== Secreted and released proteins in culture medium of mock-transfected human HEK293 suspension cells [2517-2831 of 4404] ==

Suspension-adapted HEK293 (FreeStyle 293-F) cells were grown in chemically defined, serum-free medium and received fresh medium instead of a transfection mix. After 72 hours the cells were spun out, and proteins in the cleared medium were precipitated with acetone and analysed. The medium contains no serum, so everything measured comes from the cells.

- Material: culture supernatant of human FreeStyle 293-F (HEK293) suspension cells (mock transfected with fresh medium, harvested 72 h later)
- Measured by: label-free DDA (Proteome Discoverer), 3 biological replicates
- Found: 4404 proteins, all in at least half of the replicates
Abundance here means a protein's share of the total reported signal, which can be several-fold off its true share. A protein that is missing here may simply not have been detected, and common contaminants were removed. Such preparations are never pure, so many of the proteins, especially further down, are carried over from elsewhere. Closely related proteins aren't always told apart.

2517. MYBBP1A (Myb-binding protein 1A) — 16 ppm, known location: cytoplasm and nucleus
2518. FLRT2 (Leucine-rich repeat transmembrane protein FLRT2) — 16 ppm, known location: cell membrane and endoplasmic reticulum
2519. DNAJC2 (DnaJ homolog subfamily C member 2) — 16 ppm, known location: nucleus and cytoplasm
2520. NUP153 (Nuclear pore complex protein Nup153) — 16 ppm, known location: nucleus and nuclear pore complex
2521. ADAMTS19 (A disintegrin and metalloproteinase with thrombospondin motifs 19) — 16 ppm, known location: secreted and extracellular space
2522. LAGE3 (EKC/KEOPS complex subunit LAGE3) — 16 ppm, known location: cytoplasm and nucleus
2523. WASHC5 (WASH complex subunit 5) — 16 ppm, known location: cytoplasm and cytosol
2524. DIAPH2 (Diaphanous homolog 2 (Drosophila), isoform CRA_c) — 16 ppm
2525. LAMTOR1 (Ragulator complex protein LAMTOR1) — 16 ppm, known location: lysosome and late endosome membrane
2526. PPP4R3A (Serine/threonine-protein phosphatase 4 regulatory subunit 3A) — 16 ppm, known location: cytoplasm and cytoskeleton
2527. CRYZL1 (Quinone oxidoreductase-like protein 1) — 16 ppm, known location: early endosome
2528. QPCTL (Glutaminyl-peptide cyclotransferase-like protein) — 16 ppm, known location: Golgi
2529. MRPL22 (Large ribosomal subunit protein uL22m) — 16 ppm, known location: mitochondrion
2530. LRP1 (Prolow-density lipoprotein receptor-related protein 1) — 16 ppm, known location: cell membrane and membrane
2531. PI4KB (Phosphatidylinositol 4-kinase beta) — 16 ppm
2532. CELF1 (CUGBP Elav-like family member 1) — 16 ppm, known location: nucleus and cytoplasm
2533. STX7 (Syntaxin-7) — 16 ppm, known location: early endosome membrane
2534. BCAT1 (Branched-chain-amino-acid aminotransferase, cytosolic) — 16 ppm, known location: cytoplasm
2535. PES1 (Pescadillo homolog) — 16 ppm
2536. PIP4K2B (Phosphatidylinositol 5-phosphate 4-kinase type-2 beta) — 16 ppm, known location: endoplasmic reticulum and cell membrane
2537. LAMTOR3 (Ragulator complex protein LAMTOR3) — 16 ppm, known location: late endosome membrane
2538. JUP (Junction plakoglobin) — 16 ppm, known location: cell junction and adherens junction
2539. UBE3A (Ubiquitin-protein ligase E3A) — 16 ppm, known location: cytoplasm and nucleus
2540. YTHDF2 (YTH domain-containing family protein 2) — 16 ppm, known location: cytoplasm and cytosol
2541. XRCC4 (DNA repair protein XRCC4) — 15 ppm, known location: nucleus and chromosome
2542. CFH (Complement factor H) — 15 ppm
2543. SLC12A2 (Solute carrier family 12 member 2) — 15 ppm, known location: basolateral cell membrane
2544. RABEP2 (Rab GTPase-binding effector protein 2) — 15 ppm, known location: cytoplasm and early endosome
2545. C11orf68 (UPF0696 protein C11orf68) — 15 ppm
2546. YLPM1 (YLP motif-containing protein 1) — 15 ppm, known location: nucleus
2547. LSM12 (Protein LSM12) — 15 ppm, known location: cytoplasm
2548. ERVMER34-1 (Endogenous retroviral envelope protein HEMO) — 15 ppm, known location: cell membrane and secreted
2549. EPHB4 (Receptor protein-tyrosine kinase) — 15 ppm
2550. CCNB1 (G2/mitotic-specific cyclin-B1) — 15 ppm, known location: cytoplasm and nucleus
2551. F8W031 (DUF3456 domain-containing protein) — 15 ppm
2552. NDRG2 (Protein NDRG2) — 15 ppm, known location: cytoplasm and perinuclear region
2553. CCS (Copper chaperone for superoxide dismutase) — 15 ppm
2554. PGAM5 (Serine/threonine-protein phosphatase PGAM5, mitochondrial) — 15 ppm, known location: mitochondrion
2555. UQCRQ (Cytochrome b-c1 complex subunit 8) — 15 ppm, known location: mitochondrion
2556. YRDC (Threonylcarbamoyl-AMP synthase) — 15 ppm, known location: cytoplasm and mitochondrion
2557. FSD1 (Fibronectin type III and SPRY domain-containing protein 1) — 15 ppm
2558. BAIAP2L1 (BAR/IMD domain-containing adapter protein 2-like 1) — 15 ppm, known location: cytoplasm and cytoskeleton
2559. MCAM (Cell surface glycoprotein MUC18) — 15 ppm, known location: membrane
2560. DNAJC13 (DnaJ homolog subfamily C member 13) — 15 ppm, known location: early endosome and early endosome membrane
2561. GMPPA (Mannose-1-phosphate guanylyltransferase regulatory subunit alpha) — 15 ppm, known location: cytoplasm
2562. NIBAN2 (Protein Niban 2) — 15 ppm, known location: cytoplasm and cytosol
2563. GATAD2B (Transcriptional repressor p66-beta) — 15 ppm, known location: nucleus and chromosome
2564. NFYC (Nuclear transcription factor Y subunit gamma) — 15 ppm, known location: nucleus
2565. GINS2 (DNA replication complex GINS protein PSF2) — 15 ppm, known location: nucleus and chromosome
2566. RPL36A (60S ribosomal protein L36a) — 15 ppm
2567. PFDN1 (Prefoldin subunit 1) — 15 ppm
2568. YTHDF3 (YTH domain-containing family protein 3) — 15 ppm, known location: cytoplasm and cytosol
2569. EMD (Emerin) — 15 ppm, known location: nucleus
2570. PLPBP (Pyridoxal phosphate homeostasis protein) — 15 ppm
2571. ZBTB8OS (Protein archease) — 15 ppm
2572. POFUT1 (GDP-fucose protein O-fucosyltransferase 1) — 15 ppm, known location: endoplasmic reticulum
2573. SURF2 (Surfeit locus protein 2) — 15 ppm, found in 2 of 3
2574. EZH2 (Histone-lysine N-methyltransferase EZH2) — 15 ppm, known location: nucleus
2575. NOP16 (Nucleolar protein 16) — 15 ppm, known location: nucleus and nucleolus
2576. GCA (Grancalcin) — 15 ppm, known location: cytoplasm and cytoplasmic granule membrane
2577. CBFB (Core-binding factor subunit beta) — 15 ppm
2578. FARP1 (FERM, ARHGEF and pleckstrin domain-containing protein 1) — 15 ppm, known location: cell membrane and synapse
2579. MAZ (Myc-associated zinc finger protein) — 15 ppm, known location: nucleus
2580. ERMP1 (Endoplasmic reticulum metallopeptidase 1) — 15 ppm, known location: endoplasmic reticulum
2581. HADHB (Trifunctional enzyme subunit beta, mitochondrial) — 15 ppm, known location: mitochondrion and endoplasmic reticulum
2582. STAG2 (Cohesin subunit SA-2) — 15 ppm, known location: nucleus and chromosome
2583. MRPL20 (Large ribosomal subunit protein bL20m) — 15 ppm, known location: mitochondrion
2584. TMSB4X (Thymosin beta-4) — 15 ppm, known location: cytoplasm and cytoskeleton
2585. HS6ST1 (Heparan-sulfate 6-O-sulfotransferase 1) — 15 ppm, known location: membrane
2586. PSEN2 (Presenilin-2) — 15 ppm, known location: endoplasmic reticulum and Golgi
2587. BRIX1 (Ribosome biogenesis protein BRX1 homolog) — 14 ppm, known location: nucleus and nucleolus
2588. BCAS2 (Pre-mRNA-splicing factor SPF27) — 14 ppm, known location: nucleus and nucleolus
2589. RAB13 (Ras-related protein Rab-13) — 14 ppm, known location: cell membrane and cytoplasmic vesicle membrane
2590. AGK (Acylglycerol kinase, mitochondrial) — 14 ppm, known location: mitochondrion
2591. RNMT (mRNA cap guanine-N(7) methyltransferase) — 14 ppm, known location: nucleus
2592. CTBP2 (C-terminal-binding protein 2) — 14 ppm, known location: nucleus and synapse
2593. HPF1 (Histone PARylation factor 1) — 14 ppm, known location: chromosome and nucleus
2594. WDFY1 (WD repeat and FYVE domain-containing protein 1) — 14 ppm, known location: early endosome
2595. MAP7D3 (MAP7 domain-containing protein 3) — 14 ppm, known location: cytoplasm and cytoskeleton
2596. URI1 (Unconventional prefoldin RPB5 interactor 1) — 14 ppm, known location: nucleus and cytoplasm
2597. ACADSB (Short/branched chain specific acyl-CoA dehydrogenase, mitochondrial) — 14 ppm, known location: mitochondrion
2598. GTF2E1 (General transcription factor IIE subunit 1) — 14 ppm, known location: nucleus
2599. NDUFA6 (Complex I-B14) — 14 ppm
2600. WDR70 (WD repeat-containing protein 70) — 14 ppm
2601. PPP2R1B (Serine/threonine-protein phosphatase 2A 65 kDa regulatory subunit A beta isoform) — 14 ppm
2602. DCAF8 (DDB1- and CUL4-associated factor 8) — 14 ppm
2603. MRPL18 (Large ribosomal subunit protein uL18m) — 14 ppm, known location: mitochondrion
2604. MRPS22 (Small ribosomal subunit protein mS22) — 14 ppm, known location: mitochondrion
2605. HEATR6 (HEAT repeat-containing protein 6) — 14 ppm
2606. RPAP3 (RNA polymerase II-associated protein 3) — 14 ppm
2607. PPP1R11 (E3 ubiquitin-protein ligase PPP1R11) — 14 ppm
2608. RNASEH2A (Ribonuclease H2 subunit A) — 14 ppm, known location: nucleus
2609. ULBP3 (UL16-binding protein 3) — 14 ppm, known location: cell membrane
2610. HTATSF1 (17S U2 SnRNP complex component HTATSF1) — 14 ppm, known location: nucleus and chromosome
2611. DBT (Lipoamide acyltransferase component of branched-chain alpha-keto acid dehydrogenase complex, mitochondrial) — 14 ppm, known location: mitochondrion
2612. MBD3 (Methyl-CpG-binding domain protein 3) — 14 ppm, known location: nucleus and chromosome
2613. RPP30 (Ribonuclease P protein subunit p30) — 14 ppm, known location: nucleus and nucleolus
2614. PLK1 (Serine/threonine-protein kinase PLK1) — 14 ppm, known location: nucleus and chromosome
2615. ADAM19 (Disintegrin and metalloproteinase domain-containing protein 19) — 14 ppm
2616. ROBO1 (Roundabout homolog 1) — 14 ppm
2617. SIRT2 (NAD-dependent protein deacetylase sirtuin-2) — 14 ppm, known location: nucleus and cytoplasm
2618. MAX (Protein max) — 14 ppm
2619. BLOC1S5 (Biogenesis of lysosome-related organelles complex 1 subunit 5) — 14 ppm
2620. GFUS (GDP-L-fucose synthase) — 14 ppm
2621. NGLY1 (Peptide-N(4)-(N-acetyl-beta-glucosaminyl)asparagine amidase) — 14 ppm, known location: cytoplasm
2622. WDR6 (WD repeat-containing protein 6) — 14 ppm
2623. F10 (Coagulation factor X) — 14 ppm, known location: secreted
2624. UBE2A (Ubiquitin-conjugating enzyme E2 A) — 14 ppm, known location: late endosome and lysosome
2625. DHX30 (RNA helicase) — 14 ppm
2626. XPO6 (Exportin-6) — 14 ppm, known location: nucleus and cytoplasm
2627. RADX (RPA-related protein RADX) — 14 ppm, known location: chromosome
2628. SRSF4 (Serine/arginine-rich-splicing factor 4) — 14 ppm
2629. PRAF2 (PRA1 family protein 2) — 14 ppm, known location: endosome membrane
2630. ADD2 (Beta-adducin) — 14 ppm, known location: cytoplasm and cytoskeleton
2631. GNL3 (Guanine nucleotide-binding protein-like 3) — 14 ppm, known location: nucleus and nucleolus
2632. LAMTOR2 (Ragulator complex protein LAMTOR2) — 14 ppm, known location: late endosome membrane and lysosome
2633. TIMM13 (Mitochondrial import inner membrane translocase subunit Tim13) — 14 ppm, known location: mitochondrion
2634. TMEM30A (Cell cycle control protein) — 14 ppm
2635. PODXL2 (Podocalyxin-like protein 2) — 14 ppm, known location: membrane
2636. NOC3L (Nucleolar complex protein 3 homolog) — 14 ppm, known location: nucleus and nucleolus
2637. RFC1 (Replication factor C subunit 1) — 14 ppm, known location: nucleus
2638. POP1 (Ribonucleases P/MRP protein subunit POP1) — 14 ppm, known location: nucleus and nucleolus
2639. DDX41 (Probable ATP-dependent RNA helicase DDX41) — 14 ppm, known location: nucleus and cytoplasm
2640. SPTBN2 (Spectrin beta chain, non-erythrocytic 2) — 14 ppm, known location: cytoplasm and cytoskeleton
2641. TRUB1 (Pseudouridylate synthase TRUB1) — 14 ppm, known location: nucleus and cytoplasm
2642. XPO4 (Exportin-4) — 14 ppm, known location: cytoplasm and nucleus
2643. WDR36 (WD repeat-containing protein 36) — 14 ppm, known location: nucleus and nucleolus
2644. METTL1 (tRNA (guanine-N(7)-)-methyltransferase) — 14 ppm, known location: nucleus
2645. SEC24D (Protein transport protein Sec24D) — 13 ppm, known location: cytoplasmic vesicle and copii-coated vesicle membrane
2646. ZC3H13 (Zinc finger CCCH domain-containing protein 13) — 13 ppm, known location: nucleus and nucleoplasm
2647. RTN3 (Reticulon-3) — 13 ppm, known location: endoplasmic reticulum and Golgi
2648. CDIPT (CDP-diacylglycerol--inositol 3-phosphatidyltransferase) — 13 ppm
2649. GCDH (Glutaryl-CoA dehydrogenase, mitochondrial) — 13 ppm, known location: mitochondrion
2650. YIPF3 (Protein YIPF3) — 13 ppm, known location: cell membrane and cytoplasm
2651. LSM7 (U6 snRNA-associated Sm-like protein LSm7) — 13 ppm, known location: nucleus
2652. ATP6V1D (V-type proton ATPase subunit D) — 13 ppm, known location: membrane and cytoplasmic vesicle
2653. LZTS1 (Leucine zipper putative tumor suppressor 1) — 13 ppm, known location: cytoplasm and cell membrane
2654. NUP37 (Nucleoporin Nup37) — 13 ppm, known location: chromosome and centromere
2655. RBM42 (RNA-binding protein 42) — 13 ppm, known location: nucleus and cytoplasm
2656. LPP (Lipoma-preferred partner) — 13 ppm, known location: nucleus and cytoplasm
2657. GOLGA3 (Golgin subfamily A member 3) — 13 ppm, known location: cytoplasm and Golgi
2658. CLASP1 (CLIP-associating protein 1) — 13 ppm, known location: cytoplasm and cytoskeleton
2659. TIMM50 (Mitochondrial import inner membrane translocase subunit TIM50) — 13 ppm, known location: mitochondrion and nucleus
2660. EXOC1 (Exocyst complex component 1) — 13 ppm, known location: midbody and midbody ring
2661. VPS4B (Vacuolar protein sorting-associated protein 4B) — 13 ppm, known location: late endosome membrane
2662. DLL1 (Delta-like protein 1) — 13 ppm, known location: apical cell membrane and cell junction
2663. HGH1 (Protein HGH1 homolog) — 13 ppm
2664. MFAP1 (Microfibrillar-associated protein 1) — 13 ppm, known location: nucleus
2665. IDH3B (Isocitrate dehydrogenase [NAD] subunit beta, mitochondrial) — 13 ppm, known location: mitochondrion
2666. ARPC5L (Actin-related protein 2/3 complex subunit 5-like protein) — 13 ppm, known location: cytoplasm and cytoskeleton
2667. MCU (Calcium uniporter protein, mitochondrial) — 13 ppm, known location: mitochondrion
2668. CLPP (ATP-dependent Clp protease proteolytic subunit, mitochondrial) — 13 ppm, known location: mitochondrion
2669. UBE2H (Ubiquitin-conjugating enzyme E2 H) — 13 ppm
2670. COMMD2 (COMM domain-containing protein 2) — 13 ppm, known location: cytoplasm
2671. VPS33B (Vacuolar protein sorting-associated protein 33B) — 13 ppm, known location: late endosome membrane and lysosome
2672. GPN1 (GPN-loop GTPase 1) — 13 ppm, known location: cytoplasm and nucleus
2673. RAB5A (Ras-related protein Rab-5A) — 13 ppm, known location: cell membrane and early endosome membrane
2674. THOC5 (THO complex subunit 5) — 13 ppm, known location: nucleus and cytoplasm
2675. CAP2 (Adenylyl cyclase-associated protein) — 13 ppm
2676. RRP1B (Ribosomal RNA processing protein 1 homolog B) — 13 ppm, known location: nucleus and nucleolus
2677. EXOSC5 (Exosome complex component RRP46) — 13 ppm, known location: nucleus and nucleolus
2678. LHPP (Phospholysine phosphohistidine inorganic pyrophosphate phosphatase) — 13 ppm, known location: cytoplasm and nucleus
2679. HOOK1 (Protein Hook homolog 1) — 13 ppm, known location: cytoplasm and cytoskeleton
2680. CHM (Rab proteins geranylgeranyltransferase component A 1) — 13 ppm, known location: cytoplasm and cytosol
2681. PURB (Transcriptional regulator protein Pur-beta) — 13 ppm, known location: nucleus
2682. ST3GAL4 (CMP-N-acetylneuraminate-beta-galactosamide-alpha-2,3-sialyltransferase 4) — 13 ppm, known location: Golgi and secreted
2683. REPS1 (RalBP1-associated Eps domain-containing protein 1) — 13 ppm, known location: membrane and clathrin-coated pit
2684. GNG12 (Guanine nucleotide-binding protein G(I)/G(S)/G(O) subunit gamma-12) — 13 ppm, known location: cell membrane
2685. CALM3 (Calmodulin-3) — 13 ppm, known location: cytoplasm and cytoskeleton
2686. COMMD9 (COMM domain-containing protein 9) — 13 ppm, known location: nucleus and cytoplasmic vesicle
2687. PLCB3 (1-phosphatidylinositol 4,5-bisphosphate phosphodiesterase beta-3) — 13 ppm, known location: cytoplasm and membrane
2688. VAPB (Vesicle-associated membrane protein-associated protein B/C) — 13 ppm, known location: endoplasmic reticulum
2689. LOC100510742 (Occludin) — 13 ppm
2690. LYRM7 (Complex III assembly factor LYRM7) — 13 ppm, known location: mitochondrion
2691. WDR45B (WD repeat domain phosphoinositide-interacting protein 3) — 13 ppm, known location: preautophagosomal structure and lysosome
2692. ATP2A2 (Sarcoplasmic/endoplasmic reticulum calcium ATPase 2) — 13 ppm, known location: endoplasmic reticulum and sarcoplasmic reticulum membrane
2693. DHX16 (Pre-mRNA-splicing factor ATP-dependent RNA helicase DHX16) — 13 ppm, known location: nucleus and nucleoplasm
2694. SPC25 (Kinetochore protein Spc25) — 13 ppm, known location: nucleus and chromosome
2695. FUT8 (Alpha-(1,6)-fucosyltransferase) — 13 ppm, known location: Golgi
2696. MED1 (Mediator of RNA polymerase II transcription subunit 1) — 13 ppm, known location: nucleus
2697. PCBD1 (Pterin-4-alpha-carbinolamine dehydratase) — 13 ppm, known location: cytoplasm and nucleus
2698. PRC1 (Protein regulator of cytokinesis 1) — 13 ppm, known location: nucleus and cytoplasm
2699. SLC7A5 (Large neutral amino acids transporter small subunit 1) — 13 ppm, known location: apical cell membrane and cell membrane
2700. COX5B (Cytochrome c oxidase subunit 5B, mitochondrial) — 13 ppm, known location: mitochondrion
2701. GATAD2A (Transcriptional repressor p66-alpha) — 13 ppm, known location: nucleus and chromosome
2702. SMARCE1 (SWI/SNF-related matrix-associated actin-dependent regulator of chromatin subfamily E member 1) — 13 ppm
2703. GPX1 (Glutathione peroxidase) — 13 ppm
2704. HSPA2 (Heat shock-related 70 kDa protein 2) — 13 ppm, known location: cytoplasm and cytoskeleton
2705. SPRYD4 (SPRY domain-containing protein 4) — 13 ppm
2706. TCEB3 (Elongin-A) — 13 ppm
2707. LARP4 (La-related protein 4) — 13 ppm, known location: cytoplasm and stress granule
2708. ADAM12 (Disintegrin and metalloproteinase domain-containing protein 12) — 13 ppm
2709. NUBP1 (Cytosolic Fe-S cluster assembly factor NUBP1) — 13 ppm, known location: cytoplasm and nucleus
2710. TBC1D5 (TBC1 domain family member 5) — 12 ppm, known location: endosome membrane and cytoplasmic vesicle
2711. NELFB (Negative elongation factor B) — 12 ppm
2712. UBQLN2 (Ubiquilin-2) — 12 ppm, known location: cytoplasm and nucleus
2713. SSR4 (Translocon-associated protein subunit delta) — 12 ppm, known location: endoplasmic reticulum
2714. NUDT19 (Acyl-coenzyme A diphosphatase NUDT19) — 12 ppm, known location: peroxisome
2715. ANAPC1 (Anaphase-promoting complex subunit 1) — 12 ppm
2716. CLTB (Clathrin light chain B) — 12 ppm, known location: cytoplasmic vesicle membrane and membrane
2717. YIF1B (Protein YIF1B) — 12 ppm, known location: endoplasmic reticulum and Golgi
2718. ASH2L (Set1/Ash2 histone methyltransferase complex subunit ASH2) — 12 ppm, known location: nucleus
2719. GTF3C3 (General transcription factor 3C polypeptide 3) — 12 ppm, known location: nucleus
2720. OTUD4 (OTU domain-containing protein 4) — 12 ppm, known location: cytoplasm and nucleus
2721. GSK3B (Glycogen synthase kinase-3 beta) — 12 ppm, known location: cytoplasm and nucleus
2722. ZNF326 (DBIRD complex subunit ZNF326) — 12 ppm, known location: nucleus
2723. DDX18 (ATP-dependent RNA helicase DDX18) — 12 ppm, known location: nucleus and nucleolus
2724. ACOT2 (Acyl-coenzyme A thioesterase 2, mitochondrial) — 12 ppm
2725. TPD52 (Tumor protein D52) — 12 ppm
2726. EPHX1 (Epoxide hydrolase 1) — 12 ppm, known location: microsome membrane and endoplasmic reticulum
2727. TP53RK (EKC/KEOPS complex subunit TP53RK) — 12 ppm, known location: cytoplasm and nucleus
2728. THUMPD3 (tRNA (guanine(6)-N(2))-methyltransferase THUMP3) — 12 ppm, known location: cytoplasm
2729. SRPK2 (SRSF protein kinase 2) — 12 ppm, known location: cytoplasm and nucleus
2730. CKAP4 (Cytoskeleton-associated protein 4) — 12 ppm, known location: endoplasmic reticulum and cell membrane
2731. SLX9 (Ribosome biogenesis protein SLX9 homolog) — 12 ppm, known location: nucleus and nucleolus
2732. UBE2G2 (Ubiquitin-conjugating enzyme E2 G2) — 12 ppm, known location: endoplasmic reticulum and lipid droplet
2733. WASHC4 (WASH complex subunit 4) — 12 ppm, known location: early endosome
2734. DDX50 (ATP-dependent RNA helicase DDX50) — 12 ppm, known location: nucleus and nucleolus
2735. CHMP2B (Charged multivesicular body protein 2b) — 12 ppm, known location: cytoplasm and cytosol
2736. PTRHD1 (Putative peptidyl-tRNA hydrolase PTRHD1) — 12 ppm
2737. LARS2 (Leucine--tRNA ligase, mitochondrial) — 12 ppm, known location: mitochondrion
2738. WAPL (Wings apart-like protein homolog) — 12 ppm, known location: nucleus and chromosome
2739. PCM1 (Pericentriolar material 1 protein) — 12 ppm
2740. NUDT16 (U8 snoRNA-decapping enzyme) — 12 ppm, known location: nucleus and nucleoplasm
2741. EIF1AD (Eukaryotic translation initiation factor 1A domain-containing protein) — 12 ppm
2742. CFAP298 (Cilia- and flagella-associated protein 298) — 12 ppm, known location: cytoplasm and cytoskeleton
2743. PHACTR4 (Phosphatase and actin regulator 4) — 12 ppm, known location: cytoplasm and cell projection
2744. AKAP8L (A-kinase anchor protein 8-like) — 12 ppm, known location: nucleus and pml body
2745. ZC3H18 (Zinc finger CCCH domain-containing protein 18) — 12 ppm, known location: nucleus
2746. UBR7 (Putative E3 ubiquitin-protein ligase UBR7) — 12 ppm
2747. RCN2 (Reticulocalbin-2) — 12 ppm, known location: endoplasmic reticulum
2748. PALLD (Palladin) — 12 ppm, known location: cytoplasm and cytoskeleton
2749. SLTM (SAFB-like transcription modulator) — 12 ppm, known location: nucleus
2750. EIF2AK2 (Interferon-induced, double-stranded RNA-activated protein kinase) — 12 ppm, known location: cytoplasm and nucleus
2751. NUP214 (Nuclear pore complex protein Nup214) — 12 ppm, known location: nucleus and nuclear pore complex
2752. CD47 (Leukocyte surface antigen CD47) — 12 ppm, known location: cell membrane
2753. WDR47 (WD repeat-containing protein 47) — 12 ppm, known location: cytoplasm and cytoskeleton
2754. DDX51 (ATP-dependent RNA helicase DDX51) — 12 ppm, known location: nucleus and nucleolus
2755. UFM1 (Ubiquitin-fold modifier 1) — 12 ppm, known location: nucleus and cytoplasm
2756. SURF4 (Surfeit locus protein 4) — 12 ppm, known location: endoplasmic reticulum and Golgi
2757. OS9 (Protein OS-9) — 12 ppm, known location: endoplasmic reticulum
2758. DHRS1 (Dehydrogenase/reductase SDR family member 1) — 12 ppm, known location: endoplasmic reticulum
2759. PCK2 (Phosphoenolpyruvate carboxykinase [GTP], mitochondrial) — 12 ppm, known location: mitochondrion
2760. MAN2A2 (Alpha-mannosidase 2x) — 12 ppm, known location: Golgi
2761. SRP54 (Signal recognition particle subunit SRP54) — 12 ppm, known location: nucleus and cytoplasm
2762. IVNS1ABP (Influenza virus NS1A-binding protein) — 12 ppm, known location: cytoplasm and cytoskeleton
2763. TCEAL1 (Transcription elongation factor A protein-like 1) — 12 ppm, known location: nucleus
2764. CEP170B (Centrosomal protein of 170 kDa protein B) — 12 ppm, known location: cytoplasm and cytoskeleton
2765. SMARCA4 (SWI/SNF-related matrix-associated actin-dependent regulator of chromatin subfamily A member 4) — 12 ppm, known location: nucleus
2766. C11orf54 (Ester hydrolase C11orf54) — 12 ppm, known location: nucleus and cytoplasm
2767. HIBADH (3-hydroxyisobutyrate dehydrogenase, mitochondrial) — 12 ppm, known location: mitochondrion
2768. COL19A1 (Collagen alpha-1(XIX) chain) — 12 ppm, known location: secreted and extracellular space
2769. CKS1B (Cyclin-dependent kinases regulatory subunit 1) — 12 ppm
2770. HEATR3 (HEAT repeat-containing protein 3) — 12 ppm
2771. GNAI2 (Guanine nucleotide-binding protein G(i) subunit alpha-2) — 12 ppm, known location: cytoplasm and cytoskeleton
2772. CC2D1B (Coiled-coil and C2 domain-containing protein 1B) — 12 ppm
2773. ACSL3 (Fatty acid CoA ligase Acsl3) — 12 ppm, known location: mitochondrion and peroxisome
2774. ACSF2 (Medium-chain acyl-CoA ligase ACSF2, mitochondrial) — 12 ppm
2775. UBE2R2 (Ubiquitin-conjugating enzyme E2 R2) — 11 ppm
2776. C8orf33 (UPF0488 protein C8orf33) — 11 ppm
2777. TRMT10C (tRNA methyltransferase 10 homolog C) — 11 ppm, known location: mitochondrion
2778. HEXIM1 (Protein HEXIM1) — 11 ppm, known location: nucleus and cytoplasm
2779. CHML (Rab proteins geranylgeranyltransferase component A 2) — 11 ppm, known location: cytoplasm and cytosol
2780. GNPDA2 (Glucosamine-6-phosphate deaminase 2) — 11 ppm, known location: cytoplasm
2781. SLC25A6 (ADP/ATP translocase 3) — 11 ppm, known location: mitochondrion and membrane
2782. CCNK (Cyclin-K) — 11 ppm, known location: nucleus
2783. SQLE (Squalene monooxygenase) — 11 ppm, known location: microsome membrane and endoplasmic reticulum
2784. ATP5F1C (ATP synthase F(1) complex subunit gamma, mitochondrial) — 11 ppm, known location: mitochondrion
2785. SEH1L (Nucleoporin SEH1) — 11 ppm, known location: chromosome and centromere
2786. LRPAP1 (Alpha-2-macroglobulin receptor-associated protein) — 11 ppm, known location: rough endoplasmic reticulum lumen and endoplasmic reticulum
2787. NT5DC2 (5'-nucleotidase domain-containing protein 2) — 11 ppm, known location: cytoplasm
2788. NDUFAB1 (Acyl carrier protein, mitochondrial) — 11 ppm, known location: mitochondrion
2789. FAIM (Fas apoptotic inhibitory molecule 1) — 11 ppm, known location: cytoplasm
2790. POLR1B (DNA-directed RNA polymerase I subunit RPA2) — 11 ppm, known location: nucleus and nucleolus
2791. TOR1AIP2 (Torsin-1A-interacting protein 2) — 11 ppm, known location: endoplasmic reticulum and nucleus
2792. RAB5B (Ras-related protein Rab-5B) — 11 ppm, known location: cell membrane and early endosome membrane
2793. CHRAC1 (Chromatin accessibility complex protein 1) — 11 ppm, known location: nucleus
2794. PPP6R1 (Serine/threonine-protein phosphatase 6 regulatory subunit 1) — 11 ppm, known location: cytoplasm
2795. PRRC2B (Protein PRRC2B) — 11 ppm
2796. TLE4 (Transducin-like enhancer protein 4) — 11 ppm, known location: nucleus
2797. UBL4A (Ubiquitin-like protein 4A) — 11 ppm, known location: cytoplasm and cytosol
2798. AAK1 (AP2-associated protein kinase 1) — 11 ppm, known location: cell membrane and membrane
2799. RBM15 (RNA-binding protein 15) — 11 ppm
2800. AIDA (Axin interactor, dorsalization-associated protein) — 11 ppm
2801. ARF6 (ADP-ribosylation factor 6) — 11 ppm, known location: cytoplasm and cytosol
2802. DCN (Decorin) — 11 ppm, known location: secreted and extracellular space
2803. MRPS30 (Large ribosomal subunit protein mL65) — 11 ppm, known location: mitochondrion
2804. DAP3 (Small ribosomal subunit protein mS29) — 11 ppm, known location: mitochondrion
2805. TMA16 (Translation machinery-associated protein 16) — 11 ppm
2806. ERG28 (Ergosterol biosynthetic protein 28 homolog) — 11 ppm, found in 2 of 3, known location: endoplasmic reticulum
2807. EYA3 (Protein phosphatase EYA3) — 11 ppm, known location: cytoplasm and nucleus
2808. METTL3 (N(6)-adenosine-methyltransferase catalytic subunit METTL3) — 11 ppm, known location: nucleus and cytoplasm
2809. RALGAPB (Ral GTPase-activating protein subunit beta) — 11 ppm
2810. CCDC88A (Girdin) — 11 ppm
2811. DCAF7 (DDB1- and CUL4-associated factor 7) — 11 ppm, known location: cytoplasm and nucleus
2812. SAR1B (Small COPII coat GTPase SAR1B) — 11 ppm, known location: endoplasmic reticulum and Golgi
2813. GPX4 (Glutathione peroxidase) — 11 ppm
2814. NUB1 (NEDD8 ultimate buster 1) — 11 ppm, known location: nucleus
2815. TP53I3 (Quinone oxidoreductase PIG3) — 11 ppm
2816. EHMT1 (Histone-lysine N-methyltransferase EHMT1) — 11 ppm, known location: nucleus and chromosome
2817. HSDL1 (Inactive hydroxysteroid dehydrogenase-like protein 1) — 11 ppm, known location: mitochondrion
2818. KLHDC4 (Kelch domain-containing protein 4) — 11 ppm
2819. MRPS9 (Small ribosomal subunit protein uS9m) — 11 ppm, known location: mitochondrion
2820. C1S (Complement C1s subcomponent) — 11 ppm, known location: secreted and cell surface
2821. PUM2 (Pumilio homolog 2) — 11 ppm
2822. EIF2D (Eukaryotic translation initiation factor 2D) — 11 ppm, known location: cytoplasm
2823. LIMD1 (LIM domain-containing protein 1) — 11 ppm
2824. TRIP4 (Activating signal cointegrator 1) — 11 ppm, known location: nucleus and cytoplasm
2825. SMYD5 (Protein-lysine N-trimethyltransferase SMYD5) — 11 ppm, known location: cytoplasm
2826. AARSD1 (Alanyl-tRNA editing protein Aarsd1) — 11 ppm, known location: cytoplasm
2827. CHMP1B (Charged multivesicular body protein 1b) — 11 ppm, known location: cytoplasm and cytosol
2828. COASY (Bifunctional coenzyme A synthase) — 11 ppm, known location: cytoplasm and mitochondrion
2829. RAP2B (Ras-related protein Rap-2b) — 10 ppm, known location: recycling endosome membrane
2830. NIP7 (60S ribosome subunit biogenesis protein NIP7 homolog) — 10 ppm, known location: nucleus and nucleolus
2831. HDHD5 (Haloacid dehalogenase-like hydrolase domain-containing 5) — 10 ppm